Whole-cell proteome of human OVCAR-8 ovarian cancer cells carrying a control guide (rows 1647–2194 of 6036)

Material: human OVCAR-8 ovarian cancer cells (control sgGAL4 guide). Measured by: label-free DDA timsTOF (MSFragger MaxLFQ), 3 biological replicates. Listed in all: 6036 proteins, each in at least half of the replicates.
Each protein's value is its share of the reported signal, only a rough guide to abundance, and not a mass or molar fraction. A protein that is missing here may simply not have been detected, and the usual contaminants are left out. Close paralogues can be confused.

1647. BIN1	0.012%
1648. SNAP23	0.012%
1649. PSMF1	0.012%
1650. PPA2	0.012%
1651. ENSA	0.012%
1652. SDCBP	0.012%
1653. EIF2A	0.012%
1654. FAM120A	0.012%
1655. CALCOCO1	0.012%
1656. HIBADH	0.012%
1657. SMAP	0.012%
1658. SEC11A	0.012%
1659. ARHGEF2	0.012%
1660. CTNNA2	0.012%
1661. CORO7	0.012%
1662. CDIPT	0.012%
1663. NAE1	0.012%
1664. EIF4EBP1	0.012%
1665. MTDH	0.012%
1666. GABARAPL2	0.012%
1667. GTF3C1	0.012%
1668. HAGH	0.012%
1669. NIPSNAP1	0.012%
1670. MCU	0.012%
1671. HMGCL	0.012%
1672. COPS3	0.012%
1673. SLC25A10	0.012%
1674. NOC3L	0.012%
1675. RAC2	0.012%
1676. SDHAF2	0.012%
1677. MDN1	0.012%
1678. RO60	0.012%
1679. CDK12	0.012%
1680. PLAA	0.012%
1681. ZNF318	0.012%
1682. KARS1	0.012%
1683. ABCF2	0.012%
1684. ARFGAP3	0.012%
1685. RIC8A	0.012%
1686. MRPL46	0.012%
1687. UROD	0.012%
1688. AP1M1	0.012%
1689. RAB18	0.012%
1690. CASP4	0.012%
1691. TCEA1	0.012%
1692. PYCR1	0.012%
1693. NDUFAF5	0.012%
1694. SLC16A1	0.012%
1695. KIF3A	0.012%
1696. SMC4	0.012%
1697. CZIB	0.012%
1698. FDXR	0.012%
1699. GORASP2	0.012%
1700. CNDP2	0.012%
1701. PGM2	0.012%
1702. EXOSC10	0.012%
1703. RRS1	0.012%
1704. MBOAT7	0.012%
1705. SYNPO	0.012%
1706. EPS15	0.012%
1707. GNPNAT1	0.012%
1708. PPAT	0.012%
1709. COLGALT1	0.012%
1710. COPS4	0.012%
1711. SEPTIN10	0.012%
1712. PFKL	0.012%
1713. TIPRL	0.012%
1714. SLC16A3	0.012%
1715. AP1G1	0.012%
1716. ADAR	0.012%
1717. RAB5B	0.012%
1718. RPL37A	0.012%
1719. PDCL3	0.012%
1720. FIS1	0.012%
1721. DYNC1LI2	0.012%
1722. POLDIP2	0.012%
1723. LSM2	0.012%
1724. GIPC1	0.012%
1725. ACTL6A	0.012%
1726. CSNK2A2	0.012%
1727. GSR	0.012%
1728. XPO7	0.012%
1729. MSLN	0.012%
1730. ACSL4	0.012%
1731. PRKAR2A	0.012%
1732. AARSD1	0.012%
1733. THADA	0.012%
1734. REEP5	0.012%
1735. ACO1	0.012%
1736. EXOC1	0.012%
1737. GUSB	0.012%
1738. ABHD10	0.012%
1739. GPX8	0.012%
1740. AKR7A2	0.012%
1741. HLA-C	0.012%
1742. TRIP6	0.012%
1743. SNRNP40	0.012%
1744. ETV6	0.012%
1745. SAE1	0.012%
1746. ZC3HAV1	0.012%
1747. ARHGAP1	0.012%
1748. MAPK1	0.012%
1749. EBNA1BP2	0.012%
1750. FLOT1	0.012%
1751. ARFGEF1	0.012%
1752. HDAC2	0.012%
1753. CYB5A	0.012%
1754. MYO9B	0.012%
1755. PHF6	0.012%
1756. TOMM40	0.012%
1757. LSM7	0.012%
1758. PPP1CB	0.012%
1759. ARFGAP1	0.012%
1760. PDS5B	0.012%
1761. PROCR	0.012%
1762. ARIH1	0.012%
1763. HGS	0.012%
1764. LIN7C	0.012%
1765. DENND3	0.012%
1766. ZRANB2	0.012%
1767. PTGR1	0.012%
1768. SIPA1	0.012%
1769. MGLL	0.012%
1770. DPYSL2	0.012%
1771. ACOX1	0.012%
1772. NIFK	0.012%
1773. EMG1	0.011%
1774. STUB1	0.011%
1775. PRPSAP1	0.011%
1776. NAMPT	0.011%
1777. MPI	0.011%
1778. WDR43	0.011%
1779. TES	0.011%
1780. NUBP2	0.011%
1781. MRPL19	0.011%
1782. TYMS	0.011%
1783. VTA1	0.011%
1784. STT3B	0.011%
1785. PRPF40A	0.011%
1786. TPP1	0.011%
1787. PABPN1	0.011%
1788. TMED7	0.011%
1789. ERLIN1	0.011%
1790. WDR26	0.011%
1791. UBE3A	0.011%
1792. STRN	0.011%
1793. RCC2	0.011%
1794. COPS7B	0.011%
1795. NOC2L	0.011%
1796. STRBP	0.011%
1797. BCORL1	0.011%
1798. TCF20	0.011%
1799. SUCLG2	0.011%
1800. RNF20	0.011%
1801. PCF11	0.011%
1802. UCHL5	0.011%
1803. SSH1	0.011%
1804. DRG2	0.011%
1805. NRBP1	0.011%
1806. SCCPDH	0.011%
1807. TTC9C	0.011%
1808. RAB35	0.011%
1809. ADISSP	0.011%
1810. IDH1	0.011%
1811. ACAD9	0.011%
1812. CKAP5	0.011%
1813. PRPF6	0.011%
1814. POP1	0.011%
1815. GID8	0.011%
1816. SORD	0.011%
1817. NUP62	0.011%
1818. AXL	0.011%
1819. GEMIN5	0.011%
1820. MIA3	0.011%
1821. PGM1	0.011%
1822. MSI2	0.011%
1823. STAG3	0.011%
1824. PPAN	0.011%
1825. STRN4	0.011%
1826. ZC3HC1	0.011%
1827. MOB1B	0.011%
1828. PELP1	0.011%
1829. THOC1	0.011%
1830. HEATR6	0.011%
1831. CAAP1	0.011%
1832. SMARCC2	0.011%
1833. HEBP1	0.011%
1834. TACO1	0.011%
1835. TRMT1	0.011%
1836. IDH3A	0.011%
1837. HDHD5	0.011%
1838. ENY2	0.011%
1839. MIPEP	0.011%
1840. GMPPB	0.011%
1841. TRA2A	0.011%
1842. MRPL50	0.011%
1843. SF3A2	0.011%
1844. TPBG	0.011%
1845. YAP1	0.011%
1846. PHIP	0.011%
1847. SAR1B	0.011%
1848. LYN	0.011%
1849. SRP19	0.011%
1850. ALDH16A1	0.011%
1851. GTF2F2	0.011%
1852. ZHX3	0.011%
1853. NOCT	0.011%
1854. CLIP2	0.011%
1855. DDX10	0.011%
1856. SNX9	0.011%
1857. TRMT10C	0.011%
1858. SMG1	0.011%
1859. RBMS1	0.011%
1860. PRCP	0.011%
1861. PDZD8	0.011%
1862. ASH2L	0.011%
1863. SRPK1	0.011%
1864. STXBP2	0.011%
1865. NT5C2	0.011%
1866. CCDC47	0.011%
1867. PRKD1	0.011%
1868. BID	0.011%
1869. IPO9	0.011%
1870. OSBPL11	0.011%
1871. MLEC	0.011%
1872. QSOX2	0.011%
1873. DARS2	0.011%
1874. LBR	0.011%
1875. NCAPH	0.011%
1876. EXOC2	0.011%
1877. FTSJ3	0.011%
1878. STAT1	0.011%
1879. XPNPEP1	0.011%
1880. SPAG9	0.011%
1881. NLN	0.011%
1882. NELFCD	0.011%
1883. SLC25A11	0.011%
1884. SLC7A1	0.011%
1885. BLM	0.011%
1886. ARGLU1	0.011%
1887. PSMG3	0.011%
1888. PRPF38B	0.011%
1889. SMARCC1	0.011%
1890. MICALL1	0.011%
1891. DCUN1D1	0.011%
1892. PXK	0.011%
1893. BST2	0.011%
1894. SEC61B	0.011%
1895. IFT25	0.011%
1896. SLC30A7	0.011%
1897. TOP2B	0.011%
1898. MRPL53	0.011%
1899. CPNE3	0.011%
1900. HMGCS1	0.011%
1901. TNPO2	0.011%
1902. FNDC3A	0.011%
1903. ACBD3	0.011%
1904. SPTLC1	0.011%
1905. NDUFA4	0.011%
1906. GAMT	0.011%
1907. COPG2	0.011%
1908. DBNL	0.011%
1909. HSPA6	0.011%
1910. EIF2B2	0.011%
1911. TELO2	0.011%
1912. DCPS	0.011%
1913. AP1B1	0.011%
1914. CIAPIN1	0.011%
1915. MRE11	0.011%
1916. MAT2B	0.011%
1917. FAM111A	0.011%
1918. STT3A	0.011%
1919. NUCB2	0.011%
1920. NUP88	0.011%
1921. GAPVD1	0.011%
1922. ANKRD13A	0.011%
1923. TFG	0.011%
1924. ZCCHC8	0.011%
1925. SEC61G	0.011%
1926. TSPO	0.01%
1927. RBM4	0.01%
1928. RHOG	0.01%
1929. IAH1	0.01%
1930. EHD2	0.01%
1931. NHP2	0.01%
1932. YLPM1	0.01%
1933. VASP	0.01%
1934. CUL1	0.01%
1935. BPNT1	0.01%
1936. PPT1	0.01%
1937. SRPRB	0.01%
1938. HERC4	0.01%
1939. GSTM2	0.01%
1940. PRXL2A	0.01%
1941. IKBKB	0.01%
1942. DSG2	0.01%
1943. XPO5	0.01%
1944. WDR18	0.01%
1945. TNPO3	0.01%
1946. WDHD1	0.01%
1947. ARL3	0.01%
1948. HSD17B11	0.01%
1949. HSDL2	0.01%
1950. ZNF148	0.01%
1951. PRKCA	0.01%
1952. RABGGTB	0.01%
1953. PYGB	0.01%
1954. CD2AP	0.01%
1955. GGCT	0.01%
1956. KYAT3	0.01%
1957. WASHC2A	0.01%
1958. GFM1	0.01%
1959. PITPNA	0.01%
1960. SMN1	0.01%
1961. NAGK	0.01%
1962. INTS8	0.01%
1963. EXOSC8	0.01%
1964. PAN3	0.01%
1965. SRPRA	0.01%
1966. ATL2	0.01%
1967. NDUFS3	0.01%
1968. ABRAXAS2	0.01%
1969. CHD1	0.01%
1970. TBL3	0.01%
1971. IARS2	0.01%
1972. EMC1	0.01%
1973. GMDS	0.01%
1974. DDX20	0.01%
1975. BOLA1	0.01%
1976. DCAF7	0.01%
1977. GNAI3	0.01%
1978. DHCR7	0.01%
1979. PTRHD1	0.01%
1980. YTHDF3	0.01%
1981. INTS6	0.01%
1982. RRP9	0.01%
1983. STK10	0.01%
1984. UGT8	0.01%
1985. NUP133	0.01%
1986. ACTR1B	0.01%
1987. AKAP9	0.01%
1988. PAPSS2	0.01%
1989. TTLL12	0.01%
1990. SACM1L	0.01%
1991. HCFC1	0.01%
1992. EIF4A2	0.01%
1993. RBM10	0.01%
1994. PARVA	0.01%
1995. UTP15	0.01%
1996. IMPA1	0.01%
1997. HEATR1	0.01%
1998. MEAK7	0.01%
1999. NDUFV1	0.01%
2000. TOP2A	0.01%
2001. ELP1	0.01%
2002. OGFRL1	0.01%
2003. ACTBL2	0.01%
2004. BLVRB	0.01%
2005. KPNA4	0.01%
2006. TSFM	0.01%
2007. NUP37	0.01%
2008. CBX8	0.01%
2009. KIFAP3	0.01%
2010. TM9SF4	0.01%
2011. LAMC1	0.01%
2012. RMDN1	0.01%
2013. DHPS	0.01%
2014. DAP	0.01%
2015. TUBGCP5	0.01%
2016. ACOT13	0.01%
2017. LSM8	0.01%
2018. NSA2	0.01%
2019. HYPK	0.01%
2020. NFU1	0.01%
2021. MRPS7	0.01%
2022. RSU1	0.01%
2023. LARP7	0.0099%
2024. HSPA14	0.0099%
2025. UBE2R2	0.0099%
2026. FTO	0.0099%
2027. VKORC1	0.0099%
2028. RGS10	0.0099%
2029. ARHGEF1	0.0099%
2030. TRIM25	0.0099%
2031. COX7C	0.0099%
2032. CASP8	0.0099%
2033. DCTD	0.0099%
2034. ARPC5L	0.0099%
2035. TDP2	0.0099%
2036. NR2F2	0.0099%
2037. CNOT9	0.0098%
2038. PBK	0.0098%
2039. PPP1R7	0.0098%
2040. NUBP1	0.0098%
2041. SEL1L	0.0098%
2042. SBDS	0.0098%
2043. LSM4	0.0098%
2044. NDUFS1	0.0098%
2045. SART3	0.0098%
2046. RIOK1	0.0098%
2047. MXRA7	0.0098%
2048. IDE	0.0098%
2049. RBM12B	0.0098%
2050. MRPL37	0.0097%
2051. MORF4L1	0.0097%
2052. AGFG1	0.0097%
2053. PYCR2	0.0097%
2054. FNTA	0.0097%
2055. PTBP3	0.0097%
2056. TWF1	0.0097%
2057. ECPAS	0.0097%
2058. DNAH6	0.0097%, detected in 2 of 3
2059. RNPEP	0.0097%
2060. CRYBG3	0.0097%
2061. COX20	0.0097%
2062. TBC1D9B	0.0096%
2063. HBS1L	0.0096%
2064. SMNDC1	0.0096%
2065. ECE1	0.0096%
2066. VAMP7	0.0096%
2067. ATAD3B	0.0096%
2068. SH3GL1	0.0096%
2069. PPP1R14A	0.0096%
2070. DNAJA3	0.0096%
2071. FAM98B	0.0096%
2072. C8orf82	0.0096%
2073. C11orf54	0.0096%
2074. POLR2E	0.0096%
2075. TJP1	0.0096%
2076. SMARCD2	0.0096%
2077. PRPS2	0.0096%
2078. CUTC	0.0096%
2079. SRRT	0.0096%
2080. RNF40	0.0096%
2081. FKBP8	0.0096%
2082. EPHB2	0.0096%
2083. SKIC3	0.0096%
2084. CYCS	0.0095%
2085. PRAF2	0.0095%
2086. SH3BGRL	0.0095%
2087. PODXL	0.0095%
2088. FSD1	0.0095%
2089. TP53RK	0.0095%
2090. AASDHPPT	0.0095%
2091. DAG1	0.0095%
2092. GPS1	0.0095%
2093. NDUFAF7	0.0095%
2094. SUN1	0.0095%
2095. IPO11	0.0095%
2096. CISD2	0.0095%
2097. SEC24D	0.0095%
2098. USP11	0.0095%
2099. HSP90AB4P	0.0095%
2100. VRK1	0.0095%
2101. NCBP1	0.0095%
2102. SEH1L	0.0095%
2103. PPP3CA	0.0095%
2104. PUM3	0.0095%
2105. TM9SF2	0.0095%
2106. PANK4	0.0094%
2107. ANXA4	0.0094%
2108. CDK11B	0.0094%
2109. DIS3	0.0094%
2110. AK4	0.0094%
2111. UFSP2	0.0094%
2112. EML4	0.0094%
2113. UBXN4	0.0094%
2114. KIFBP	0.0094%
2115. RAVER1	0.0094%
2116. SPCS2	0.0094%
2117. MYCBP	0.0093%
2118. NIPSNAP2	0.0093%
2119. IK	0.0093%
2120. UQCR10	0.0093%
2121. MAD2L1	0.0093%
2122. RELA	0.0093%
2123. NDC1	0.0093%
2124. MRPL10	0.0093%
2125. MCMBP	0.0093%
2126. MRTO4	0.0093%
2127. NOP10	0.0093%
2128. RRM2	0.0092%
2129. TSC1	0.0092%
2130. PI4K2B	0.0092%
2131. UBA3	0.0092%
2132. SNRPD1	0.0092%
2133. SLC25A13	0.0092%
2134. PCYT1A	0.0092%
2135. SPC25	0.0092%
2136. AP2A1	0.0092%
2137. NCLN	0.0092%
2138. FSTL1	0.0092%
2139. PSMD14	0.0092%
2140. TP53BP1	0.0092%
2141. DUS3L	0.0092%
2142. DIABLO	0.0092%
2143. ATP1B1	0.0091%
2144. XRCC4	0.0091%
2145. UXS1	0.0091%
2146. EMD	0.0091%
2147. COX6B1	0.0091%
2148. POLR2C	0.0091%
2149. NPEPL1	0.0091%
2150. SPTLC2	0.0091%
2151. NUP54	0.0091%
2152. TSG101	0.0091%
2153. CHAMP1	0.0091%
2154. NCAPG	0.0091%
2155. IST1	0.0091%
2156. RNASEH2C	0.0091%
2157. WDR5	0.0091%
2158. CIAO1	0.0091%
2159. TBRG4	0.0091%
2160. ZMPSTE24	0.009%
2161. ATG5	0.009%
2162. PRKAR1A	0.009%
2163. NIPSNAP3A	0.009%
2164. TBC1D4	0.009%
2165. COX7A2	0.009%, detected in 2 of 3
2166. GLRX5	0.009%
2167. WASH3P	0.009%
2168. SNW1	0.009%
2169. PNN	0.009%
2170. PCM1	0.009%
2171. RDH11	0.009%
2172. NARS2	0.009%
2173. OSBPL8	0.009%
2174. TMEM214	0.009%
2175. SLC25A1	0.009%
2176. MRPS27	0.009%
2177. NAPA	0.009%
2178. ARAP1	0.009%
2179. GALE	0.009%
2180. SNCA	0.009%
2181. CDK2	0.009%
2182. PNPT1	0.009%
2183. ILKAP	0.0089%
2184. SAFB2	0.0089%
2185. NAT10	0.0089%
2186. IKBIP	0.0089%
2187. AAAS	0.0089%
2188. NUP50	0.0089%
2189. RUFY1	0.0089%
2190. TOMM20	0.0089%
2191. ANKFY1	0.0089%
2192. PDXP	0.0089%
2193. STXBP3	0.0089%
2194. SNX24	0.0089%